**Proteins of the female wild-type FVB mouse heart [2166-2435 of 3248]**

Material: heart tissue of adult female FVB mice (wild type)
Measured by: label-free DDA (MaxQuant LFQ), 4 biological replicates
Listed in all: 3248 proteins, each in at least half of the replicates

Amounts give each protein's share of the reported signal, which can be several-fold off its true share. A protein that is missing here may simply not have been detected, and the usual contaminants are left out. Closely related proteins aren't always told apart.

| Gene | Protein id | Name | Amount (ppm) | Detected in |
| --- | --- | --- | --- | --- |
| Vps37c | Q8R105 | Vacuolar protein sorting-associated protein 37C | 9.8 | 4/4 |
| Ubr3 | Q5U430 | E3 ubiquitin-protein ligase UBR3 | 9.7 | 4/4 |
| Slc20a2 | Q80UP8 | Sodium-dependent phosphate transporter 2 | 9.7 | 4/4 |
| Ube2k | P61087 | Ubiquitin-conjugating enzyme E2 K | 9.7 | 4/4 |
| Sec23ip | Q6NZC7 | SEC23-interacting protein | 9.7 | 4/4 |
| Preb | Q9WUQ2 | Guanine nucleotide-exchange factor SEC12 | 9.7 | 4/4 |
| Dhrs7b | Q99J47 | Dehydrogenase/reductase SDR family member 7B | 9.7 | 4/4 |
| Arhgef7 | Q9ES28 | Rho guanine nucleotide exchange factor 7 | 9.7 | 4/4 |
| Poldip2 | Q91VA6 | Polymerase delta-interacting protein 2 | 9.7 | 3/4 |
| Wnk1 | P83741 | Serine/threonine-protein kinase WNK1 | 9.7 | 4/4 |
| Mtus2 | Q3UHD3 | Microtubule-associated tumor suppressor candidate 2 homolog | 9.7 | 4/4 |
| Map2k3 | O09110 | Dual specificity mitogen-activated protein kinase kinase 3 | 9.7 | 4/4 |
| F10 | O88947 | Coagulation factor X | 9.7 | 4/4 |
| Mrps21 | P58059 | Small ribosomal subunit protein bS21m | 9.6 | 4/4 |
| Lsm5 | P62322 | U6 snRNA-associated Sm-like protein LSm5 | 9.6 | 4/4 |
| Fdx2 | Q9CPW2 | Ferredoxin-2, mitochondrial | 9.6 | 2/4 |
| Stmn1 | P54227 | Stathmin | 9.5 | 4/4 |
| Bola3 | Q8CEI1 | BolA-like protein 3 | 9.5 | 3/4 |
| Mrpl24 | Q9CQ06 | Large ribosomal subunit protein uL24m | 9.5 | 3/4 |
| Epm2aip1 | Q8VEH5 | EPM2A-interacting protein 1 | 9.5 | 4/4 |
| Cspg4 | Q8VHY0 | Chondroitin sulfate proteoglycan 4 | 9.5 | 4/4 |
| Igkv1-110 | P01631 | Ig kappa chain V-II region 26-10 | 9.5 | 4/4 |
| Galk2 | Q68FH4 | N-acetylgalactosamine kinase | 9.4 | 4/4 |
| Tcea1 | P10711 | Transcription elongation factor A protein 1 | 9.4 | 4/4 |
| Lamtor5 | Q9D1L9 | Ragulator complex protein LAMTOR5 | 9.4 | 4/4 |
| Slc14a1 | Q8VHL0 | Urea transporter 1 | 9.4 | 3/4 |
| Lims2 | Q91XD2 | LIM and senescent cell antigen-like-containing domain protein 2 | 9.4 | 4/4 |
| Mmrn2 | A6H6E2 | Multimerin-2 | 9.4 | 4/4 |
| Myl7 | Q9QVP4 | Myosin regulatory light chain 2, atrial isoform | 9.4 | 4/4 |
| Abraxas2 | Q3TCJ1 | BRISC complex subunit Abraxas 2 | 9.4 | 4/4 |
| Pam | P97467 | Peptidyl-glycine alpha-amidating monooxygenase | 9.3 | 4/4 |
| Dnajc5 | P60904 | DnaJ homolog subfamily C member 5 | 9.3 | 4/4 |
| Ppp1r2 | Q9DCL8 | Protein phosphatase inhibitor 2 | 9.3 | 4/4 |
| Phyh | O35386 | Phytanoyl-CoA dioxygenase, peroxisomal | 9.3 | 4/4 |
| Srsf5 | O35326 | Serine/arginine-rich splicing factor 5 | 9.3 | 3/4 |
| Tmem30a | Q8VEK0 | Cell cycle control protein 50A | 9.3 | 4/4 |
| Erlin2 | Q8BFZ9 | Erlin-2 | 9.3 | 4/4 |
| Prep | Q9QUR6 | Prolyl endopeptidase | 9.2 | 4/4 |
| Prorsd1 | Q9D820 | Prolyl-tRNA synthetase associated domain-containing protein 1 | 9.2 | 4/4 |
| Stk38l | Q7TSE6 | Serine/threonine-protein kinase 38-like | 9.2 | 4/4 |
| Osbpl8 | B9EJ86 | Oxysterol-binding protein-related protein 8 | 9.2 | 4/4 |
| Pter | Q60866 | N-acetyltaurine hydrolase | 9.2 | 4/4 |
| Hras | Q61411 | GTPase HRas | 9.2 | 4/4 |
| Tmem38a | Q3TMP8 | Trimeric intracellular cation channel type A | 9.2 | 4/4 |
| Eps15 | P42567 | Epidermal growth factor receptor substrate 15 | 9.2 | 4/4 |
| Acot1 | O55137 | Acyl-coenzyme A thioesterase 1 | 9.1 | 4/4 |
| Fdps | Q920E5 | Farnesyl pyrophosphate synthase | 9.1 | 4/4 |
| Larp1 | Q6ZQ58 | La-related protein 1 | 9.1 | 4/4 |
| Ruvbl2 | Q9WTM5 | RuvB-like 2 | 9.1 | 4/4 |
| Ppp1cc | P63087 | Serine/threonine-protein phosphatase PP1-gamma catalytic subunit | 9.1 | 4/4 |
| Mapk10 | Q61831 | Mitogen-activated protein kinase 10 | 9.1 | 4/4 |
| Gtf2i | Q9ESZ8 | General transcription factor II-I | 9.1 | 4/4 |
| Col5a2 | Q3U962 | Collagen alpha-2(V) chain | 9.1 | 4/4 |
| Cd300lg | Q1ERP8 | CMRF35-like molecule 9 | 9.1 | 4/4 |
| Rheb | Q921J2 | GTP-binding protein Rheb | 9.1 | 3/4 |
| Rras | P10833 | Ras-related protein R-Ras | 9.1 | 4/4 |
| Mrpl58 | Q8R035 | Large ribosomal subunit protein mL62 | 9 | 4/4 |
| Psme4 | Q5SSW2 | Proteasome activator complex subunit 4 | 9 | 4/4 |
| Macroh2a2 | Q8CCK0 | Core histone macro-H2A.2 | 9 | 3/4 |
| Hdgfl3 | Q9JMG7 | Hepatoma-derived growth factor-related protein 3 | 9 | 4/4 |
| Akr1e2 | Q9DCT1 | 1,5-anhydro-D-fructose reductase | 9 | 4/4 |
| Lyn | P25911 | Tyrosine-protein kinase Lyn | 9 | 3/4 |
| Mcu | Q3UMR5 | Calcium uniporter protein, mitochondrial | 9 | 4/4 |
| Dpt | Q9QZZ6 | Dermatopontin | 8.9 | 4/4 |
| Echdc1 | Q9D9V3 | Ethylmalonyl-CoA decarboxylase | 8.9 | 4/4 |
| Plbd1 | Q8VCI0 | Phospholipase B-like 1 | 8.9 | 4/4 |
| Wdr37 | Q8CBE3 | WD repeat-containing protein 37 | 8.9 | 4/4 |
| Ltbp1 | Q8CG19 | Latent-transforming growth factor beta-binding protein 1 | 8.9 | 3/4 |
| Lman2 | Q9DBH5 | Vesicular integral-membrane protein VIP36 | 8.9 | 4/4 |
| Chpt1 | Q8C025 | Cholinephosphotransferase 1 | 8.9 | 4/4 |
| Psmb4 | P99026 | Proteasome subunit beta type-4 | 8.8 | 4/4 |
| Tmx4 | Q8C0L0 | Thioredoxin-related transmembrane protein 4 | 8.8 | 4/4 |
| Map1s | Q8C052 | Microtubule-associated protein 1S | 8.8 | 4/4 |
| Atp6v1e1 | P50518 | V-type proton ATPase subunit E 1 | 8.8 | 4/4 |
| Uchl5 | Q9WUP7 | Ubiquitin carboxyl-terminal hydrolase isozyme L5 | 8.8 | 3/4 |
| Cpped1 | Q8BFS6 | Serine/threonine-protein phosphatase CPPED1 | 8.8 | 4/4 |
| Cbl | P22682 | E3 ubiquitin-protein ligase CBL | 8.8 | 3/4 |
| Hmbs | P22907 | Porphobilinogen deaminase | 8.8 | 4/4 |
| Plekha6 | Q7TQG1 | Pleckstrin homology domain-containing family A member 6 | 8.8 | 4/4 |
| Dkc1 | Q9ESX5 | H/ACA ribonucleoprotein complex subunit DKC1 | 8.8 | 4/4 |
| Cnpy2 | Q9QXT0 | Protein canopy homolog 2 | 8.7 | 4/4 |
| Rab4a | P56371 | Ras-related protein Rab-4A | 8.7 | 4/4 |
| Eif5b | Q05D44 | Eukaryotic translation initiation factor 5B | 8.7 | 4/4 |
| Gga1 | Q8R0H9 | ADP-ribosylation factor-binding protein GGA1 | 8.7 | 4/4 |
| Ddah1 | Q9CWS0 | N(G),N(G)-dimethylarginine dimethylaminohydrolase 1 | 8.7 | 4/4 |
| Abcf1 | Q6P542 | ATP-binding cassette sub-family F member 1 | 8.7 | 4/4 |
| Timm23 | Q9WTQ8 | Mitochondrial import inner membrane translocase subunit Tim23 | 8.7 | 4/4 |
| Acot11 | Q8VHQ9 | Acyl-coenzyme A thioesterase 11 | 8.7 | 4/4 |
| Nek7 | Q9ES74 | Serine/threonine-protein kinase Nek7 | 8.7 | 4/4 |
| Hycc1 | Q6P9N1 | Hyccin | 8.7 | 4/4 |
| Fam234a | Q8C0Z1 | Protein FAM234A | 8.7 | 4/4 |
| Pecam1 | Q08481 | Platelet endothelial cell adhesion molecule | 8.7 | 4/4 |
| Derl1 | Q99J56 | Derlin-1 | 8.7 | 4/4 |
| Ptk2 | P34152 | Focal adhesion kinase 1 | 8.6 | 4/4 |
| Gm56451 | A0A338P6I9 | Predicted gene, 56451 | 8.6 | 4/4 |
| Ppp2r5e | Q61151 | Serine/threonine-protein phosphatase 2A 56 kDa regulatory subunit epsilon isoform | 8.6 | 4/4 |
| Pals2 | Q9JLB0 | Protein PALS2 | 8.6 | 4/4 |
| Clcc1 | Q99LI2 | Chloride channel CLIC-like protein 1 | 8.6 | 4/4 |
| Ptgis | O35074 | Prostacyclin synthase | 8.6 | 4/4 |
| Septin8 | Q8CHH9 | Septin-8 | 8.6 | 4/4 |
| Otud6b | Q8K2H2 | Deubiquitinase OTUD6B | 8.6 | 4/4 |
| Pars2 | Q8CFI5 | Probable proline--tRNA ligase, mitochondrial | 8.6 | 4/4 |
| Fbln2 | P37889 | Fibulin-2 | 8.5 | 4/4 |
| Drg1 | P32233 | Developmentally-regulated GTP-binding protein 1 | 8.5 | 4/4 |
| Mat2a | Q3THS6 | S-adenosylmethionine synthase isoform type-2 | 8.5 | 4/4 |
| Scarb2 | O35114 | Lysosome membrane protein 2 | 8.5 | 4/4 |
| Dut | Q9CQ43 | Deoxyuridine 5'-triphosphate nucleotidohydrolase | 8.5 | 4/4 |
| Nudt21 | Q9CQF3 | Cleavage and polyadenylation specificity factor subunit 5 | 8.5 | 4/4 |
| Cyp2b10 | P12791 | Cytochrome P450 2B10 | 8.5 | 4/4 |
| Afg3l1 | Q920A7 | Mitochondrial inner membrane m-AAA protease component AFG3L1 | 8.5 | 4/4 |
| Stub1 | Q9WUD1 | E3 ubiquitin-protein ligase CHIP | 8.4 | 4/4 |
| Smtn | Q921U8 | Smoothelin | 8.4 | 4/4 |
| Ppcs | Q8VDG5 | Phosphopantothenate--cysteine ligase | 8.4 | 4/4 |
| Smtn | D3YVS1 |  | 8.4 | 4/4 |
| Urod | P70697 | Uroporphyrinogen decarboxylase | 8.4 | 4/4 |
| Azgp1 | Q64726 | Zinc-alpha-2-glycoprotein | 8.4 | 4/4 |
| Uap1l1 | Q3TW96 | UDP-N-acetylhexosamine pyrophosphorylase-like protein 1 | 8.3 | 4/4 |
| Dcps | Q9DAR7 | m7GpppX diphosphatase | 8.3 | 4/4 |
| Nelfb | Q8C4Y3 | Negative elongation factor B | 8.3 | 4/4 |
| Atpaf2 | Q91YY4 | ATP synthase mitochondrial F1 complex assembly factor 2 | 8.3 | 4/4 |
| Arfgap2 | Q99K28 | ADP-ribosylation factor GTPase-activating protein 2 | 8.3 | 4/4 |
| Trappc10 | Q3TLI0 | Trafficking protein particle complex subunit 10 | 8.3 | 4/4 |
| Pon3 | Q62087 | Serum paraoxonase/lactonase 3 | 8.3 | 4/4 |
| Mrpl22 | Q8BU88 | Large ribosomal subunit protein uL22m | 8.3 | 4/4 |
| Ttll12 | Q3UDE2 | Tubulin--tyrosine ligase-like protein 12 | 8.3 | 4/4 |
| Trappc9 | Q3U0M1 | Trafficking protein particle complex subunit 9 | 8.2 | 4/4 |
| Chmp2b | Q8BJF9 | Charged multivesicular body protein 2b | 8.2 | 4/4 |
| Filip1 | Q9CS72 | Filamin-A-interacting protein 1 | 8.2 | 3/4 |
| Myh7b | A2AQP0 | Myosin-7B | 8.2 | 3/4 |
| Bola2 | Q8BGS2 | BolA-like protein 2 | 8.2 | 4/4 |
| Mib1 | Q80SY4 | E3 ubiquitin-protein ligase MIB1 | 8.2 | 4/4 |
| Dguok | Q9QX60 | Deoxyguanosine kinase, mitochondrial | 8.2 | 3/4 |
| Sik3 | Q6P4S6 | Serine/threonine-protein kinase SIK3 | 8.1 | 4/4 |
| Cd2ap | Q9JLQ0 | CD2-associated protein | 8.1 | 4/4 |
| Tefm | Q5SSK3 | Transcription elongation factor, mitochondrial | 8.1 | 4/4 |
| Mtus1 | Q5HZI1 | Microtubule-associated tumor suppressor 1 homolog | 8.1 | 4/4 |
| Jam2 | Q9JI59 | Junctional adhesion molecule B | 8.1 | 4/4 |
| Usp47 | Q8BY87 | Ubiquitin carboxyl-terminal hydrolase 47 | 8.1 | 4/4 |
| Tars3 | Q8BLY2 | Threonine--tRNA ligase 2, cytoplasmic | 8.1 | 4/4 |
| Selenoo | Q9DBC0 | Protein adenylyltransferase SelO, mitochondrial | 8 | 4/4 |
| Golga3 | P55937 | Golgin subfamily A member 3 | 8 | 4/4 |
| Pycard | Q9EPB4 | Apoptosis-associated speck-like protein containing a CARD | 8 | 4/4 |
| Lpin1 | Q91ZP3 | Phosphatidate phosphatase LPIN1 | 8 | 4/4 |
| Ecm1 | Q61508 | Extracellular matrix protein 1 | 8 | 3/4 |
| Septin9 | Q80UG5 | Septin-9 | 8 | 4/4 |
| Thumpd1 | Q99J36 | THUMP domain-containing protein 1 | 8 | 3/4 |
| Pyroxd2 | Q3U4I7 | Pyridine nucleotide-disulfide oxidoreductase domain-containing protein 2 | 8 | 4/4 |
| Pde12 | Q3TIU4 | 2',5'-phosphodiesterase 12 | 8 | 4/4 |
| Ssr4 | Q62186 | Translocon-associated protein subunit delta | 8 | 3/4 |
| Nisch | Q80TM9 | Nischarin | 8 | 4/4 |
| Col18a1 | P39061 | Collagen alpha-1(XVIII) chain | 8 | 4/4 |
| Gclm | O09172 | Glutamate--cysteine ligase regulatory subunit | 8 | 4/4 |
| Foxred1 | Q3TQB2 | FAD-dependent oxidoreductase domain-containing protein 1 | 7.9 | 4/4 |
| Abcb1a | P21447 | ATP-dependent translocase ABCB1 | 7.9 | 4/4 |
| H2-Aa | P04227 | H-2 class II histocompatibility antigen, A-Q alpha chain | 7.9 | 4/4 |
| Btnl9 | Q8BJE2 | Butyrophilin-like protein 9 | 7.9 | 4/4 |
| Tbl2 | Q9R099 | Transducin beta-like protein 2 | 7.9 | 4/4 |
| Inpp1 | P49442 | Inositol polyphosphate 1-phosphatase | 7.9 | 4/4 |
| Trmt10c | Q3UFY8 | tRNA methyltransferase 10 homolog C | 7.9 | 4/4 |
| Ncdn | Q9Z0E0 | Neurochondrin | 7.9 | 4/4 |
| Pigs | Q6PD26 | GPI-anchor transamidase component PIGS | 7.9 | 4/4 |
| Acot8 | P58137 | Acyl-coenzyme A thioesterase 8 | 7.9 | 3/4 |
| Dpp3 | Q99KK7 | Dipeptidyl peptidase 3 | 7.8 | 4/4 |
| Lactb2 | Q99KR3 | Endoribonuclease LACTB2 | 7.8 | 4/4 |
| Alpk3 | Q924C5 | Alpha-protein kinase 3 | 7.8 | 4/4 |
| Ttc19 | Q8CC21 | Tetratricopeptide repeat protein 19, mitochondrial | 7.8 | 4/4 |
| Tpd52 | Q62393 | Tumor protein D52 | 7.8 | 4/4 |
| C9 | P06683 | Complement component C9 | 7.8 | 3/4 |
| Guk1 | Q64520 | Guanylate kinase | 7.8 | 3/4 |
| Rpl9 | P51410 | Large ribosomal subunit protein uL6 | 7.8 | 4/4 |
| Cygb | Q9CX80 | Cytoglobin | 7.8 | 4/4 |
| Atp2b4 | Q6Q477 | Plasma membrane calcium-transporting ATPase 4 | 7.8 | 4/4 |
| Cnp | P16330 | 2',3'-cyclic-nucleotide 3'-phosphodiesterase | 7.8 | 4/4 |
| Dusp23 | Q6NT99 | Dual specificity protein phosphatase 23 | 7.8 | 4/4 |
| Armc1 | Q9D7A8 | Armadillo repeat-containing protein 1 | 7.7 | 4/4 |
| Marcks | P26645 | Myristoylated alanine-rich C-kinase substrate | 7.7 | 4/4 |
| Fmnl3 | Q6ZPF4 | Formin-like protein 3 | 7.7 | 4/4 |
| Metap1 | Q8BP48 | Methionine aminopeptidase 1 | 7.7 | 4/4 |
| Daam1 | Q8BPM0 | Disheveled-associated activator of morphogenesis 1 | 7.7 | 4/4 |
| Kpna3 | O35344 | Importin subunit alpha-4 | 7.7 | 3/4 |
| Slk | O54988 | STE20-like serine/threonine-protein kinase | 7.7 | 4/4 |
| Scn7a | B1AYL1 | Sodium channel protein type 7 subunit alpha | 7.7 | 4/4 |
| Pdlim4 | P70271 | PDZ and LIM domain protein 4 | 7.7 | 4/4 |
| Prkra | Q9WTX2 | Interferon-inducible double-stranded RNA-dependent protein kinase activator A | 7.7 | 4/4 |
| Nhlrc2 | Q8BZW8 | NHL repeat-containing protein 2 | 7.7 | 4/4 |
| Acss2 | Q9QXG4 | Acetyl-coenzyme A synthetase, cytoplasmic | 7.7 | 3/4 |
| Oma1 | Q9D8H7 | Metalloendopeptidase OMA1, mitochondrial | 7.7 | 4/4 |
| Gapvd1 | Q6PAR5 | GTPase-activating protein and VPS9 domain-containing protein 1 | 7.6 | 4/4 |
| Hnrnpll | Q921F4 | Heterogeneous nuclear ribonucleoprotein L-like | 7.6 | 4/4 |
| Ifi35 | Q9D8C4 | Interferon-induced 35 kDa protein homolog | 7.6 | 4/4 |
| Top1 | Q04750 | DNA topoisomerase 1 | 7.6 | 4/4 |
| Ccz1 | Q8C1Y8 | Vacuolar fusion protein CCZ1 homolog | 7.6 | 4/4 |
| Ufc1 | Q9CR09 | Ubiquitin-fold modifier-conjugating enzyme 1 | 7.6 | 4/4 |
| Rab3ip | Q68EF0 | Rab-3A-interacting protein | 7.6 | 4/4 |
| Stau2 | Q8CJ67 | Double-stranded RNA-binding protein Staufen homolog 2 | 7.6 | 4/4 |
| Sf3b2 | Q3UJB0 | Splicing factor 3B subunit 2 | 7.6 | 4/4 |
| Fyttd1 | Q91Z49 | UAP56-interacting factor | 7.5 | 4/4 |
| Gnaz | O70443 | Guanine nucleotide-binding protein G(z) subunit alpha | 7.5 | 3/4 |
| Mrc1 | Q61830 | Macrophage mannose receptor 1 | 7.5 | 4/4 |
| Rbm20 | Q3UQS8 | RNA-binding protein 20 | 7.5 | 4/4 |
| Scamp3 | O35609 | Secretory carrier-associated membrane protein 3 | 7.5 | 4/4 |
| Nde1/Ndel1 | Q9CZA6 | Nuclear distribution protein nudE homolog 1 | 7.5 | 4/4 |
| Ccar1 | Q8CH18 | Cell division cycle and apoptosis regulator protein 1 | 7.5 | 4/4 |
| Bnip1 | Q6QD59 | Vesicle transport protein SEC20 | 7.5 | 4/4 |
| Cox15 | Q8BJ03 | Heme A synthase COX15 | 7.5 | 4/4 |
| Itih5 | Q8BJD1 | Inter-alpha-trypsin inhibitor heavy chain H5 | 7.5 | 4/4 |
| Commd3 | Q63829 | COMM domain-containing protein 3 | 7.5 | 4/4 |
| Nptn | P97300 | Neuroplastin | 7.4 | 4/4 |
| Lrp1 | Q91ZX7 | Prolow-density lipoprotein receptor-related protein 1 | 7.4 | 4/4 |
| Abhd5 | Q9DBL9 | 1-acylglycerol-3-phosphate O-acyltransferase ABHD5 | 7.4 | 4/4 |
| Ggct | Q9D7X8 | Gamma-glutamylcyclotransferase | 7.4 | 4/4 |
| Pepd | Q11136 | Xaa-Pro dipeptidase | 7.4 | 4/4 |
| Sun1 | Q9D666 | SUN domain-containing protein 1 | 7.4 | 4/4 |
| Ruvbl1 | P60122 | RuvB-like 1 | 7.4 | 4/4 |
| Aplp2 | Q06335 | Amyloid beta precursor like protein 2 | 7.3 | 4/4 |
| Psmb3 | Q9R1P1 | Proteasome subunit beta type-3 | 7.3 | 4/4 |
| Fam98b | Q80VD1 | Protein FAM98B | 7.3 | 3/4 |
| Rab3a | P63011 | Ras-related protein Rab-3A | 7.3 | 4/4 |
| Ghitm | Q91VC9 | Growth hormone-inducible transmembrane protein | 7.3 | 4/4 |
| Stat5b | P42232 | Signal transducer and activator of transcription 5B | 7.3 | 4/4 |
| Klc2 | O88448 | Kinesin light chain 2 | 7.3 | 4/4 |
| Ttc1 | Q91Z38 | Tetratricopeptide repeat protein 1 | 7.3 | 4/4 |
| Sar1a | P36536 | Small COPII coat GTPase SAR1A | 7.3 | 4/4 |
| Stx16 | Q8BVI5 | Syntaxin-16 | 7.3 | 4/4 |
| Vldlr | P98156 | Very low-density lipoprotein receptor | 7.2 | 4/4 |
| Nhp2 | Q9CRB2 | H/ACA ribonucleoprotein complex subunit 2 | 7.2 | 4/4 |
| Rnpep | Q8VCT3 | Aminopeptidase B | 7.2 | 4/4 |
| Bicd2 | Q921C5 | Protein bicaudal D homolog 2 | 7.2 | 4/4 |
| Timm29 | Q8BGX2 | Mitochondrial import inner membrane translocase subunit Tim29 | 7.2 | 4/4 |
| Atp6v0a1 | Q9Z1G4 | V-type proton ATPase 116 kDa subunit a 1 | 7.2 | 4/4 |
| Prkar2b | P31324 | cAMP-dependent protein kinase type II-beta regulatory subunit | 7.2 | 4/4 |
| Card19 | Q9D1I2 | Caspase recruitment domain-containing protein 19 | 7.2 | 4/4 |
| Plvap | Q91VC4 | Plasmalemma vesicle-associated protein | 7.1 | 4/4 |
| Ucp3 | P56501 | Putative mitochondrial transporter UCP3 | 7.1 | 4/4 |
| Colgalt1 | Q8K297 | Procollagen galactosyltransferase 1 | 7.1 | 4/4 |
| Smarcc2 | Q6PDG5 | SWI/SNF complex subunit SMARCC2 | 7.1 | 4/4 |
| Arl1 | P61211 | ADP-ribosylation factor-like protein 1 | 7.1 | 4/4 |
| Ppp3r1 | Q63810 | Calcineurin subunit B type 1 | 7.1 | 4/4 |
| Esyt2 | Q3TZZ7 | Extended synaptotagmin-2 | 7.1 | 4/4 |
| Ilf2 | Q9CXY6 | Interleukin enhancer-binding factor 2 | 7.1 | 4/4 |
| Acy1 | Q99JW2 | Aminoacylase-1 | 7.1 | 3/4 |
| Rufy3 | Q9D394 | Protein RUFY3 | 7 | 4/4 |
| Arvcf | P98203 | Splicing regulator ARVCF | 7 | 4/4 |
| Grk6/Grk5 | O70293 | G protein-coupled receptor kinase 6 | 7 | 4/4 |
| Prrc2c | Q3TLH4 | Protein PRRC2C | 7 | 4/4 |
| Fxr2 | Q9WVR4 | RNA-binding protein FXR2 | 7 | 4/4 |
| Ace | P09470 | Angiotensin-converting enzyme | 7 | 4/4 |
| Hcfc1 | Q61191 | Host cell factor 1 | 7 | 4/4 |
| Uba5 | Q8VE47 | Ubiquitin-like modifier-activating enzyme 5 | 7 | 4/4 |
| Coasy | Q9DBL7 | Bifunctional coenzyme A synthase | 6.9 | 4/4 |
| Fhod1 | Q6P9Q4 | FH1/FH2 domain-containing protein 1 | 6.9 | 3/4 |
| Ndufaf6 | A2AIL4 | NADH dehydrogenase (ubiquinone) complex I, assembly factor 6 | 6.9 | 4/4 |
| Pcnp | Q6P8I4 | PEST proteolytic signal-containing nuclear protein | 6.9 | 4/4 |
| Cyp2d22 | Q9JKY7 | Cytochrome P450 | 6.9 | 4/4 |
| Lcmt1 | A2RTH5 | Leucine carboxyl methyltransferase 1 | 6.9 | 4/4 |
| Tgfb1 | P04202 | Transforming growth factor beta-1 proprotein | 6.9 | 3/4 |
| Abracl | Q4KML4 | Costars family protein ABRACL | 6.9 | 4/4 |
| Frmd5 | Q6P5H6 | FERM domain-containing protein 5 | 6.9 | 4/4 |
| Rnls | A7RDN6 | Renalase | 6.9 | 4/4 |
| Clptm1 | Q8VBZ3 | Putative lipid scramblase CLPTM1 | 6.9 | 4/4 |
| Ptpn23 | Q6PB44 | Tyrosine-protein phosphatase non-receptor type 23 | 6.9 | 4/4 |
| Cstb | Q62426 | Cystatin-B | 6.9 | 4/4 |
| Rpl28 | P41105 | Large ribosomal subunit protein eL28 | 6.9 | 4/4 |
| Ap3b1 | Q9Z1T1 | AP-3 complex subunit beta-1 | 6.9 | 4/4 |
| Prdx4 | O08807 | Peroxiredoxin-4 | 6.9 | 4/4 |
| Guf1 | Q8C3X4 | Translation factor Guf1, mitochondrial | 6.8 | 4/4 |
| Arih1 | Q9Z1K5 | E3 ubiquitin-protein ligase ARIH1 | 6.8 | 4/4 |
| Styxl2 | Q148W8 | Serine/threonine/tyrosine-interacting-like protein 2 | 6.8 | 4/4 |
| Nans | Q99J77 | N-acetylneuraminate-9-phosphate synthase | 6.8 | 3/4 |
| Bnip3 | O55003 | BCL2/adenovirus E1B 19 kDa protein-interacting protein 3 | 6.8 | 4/4 |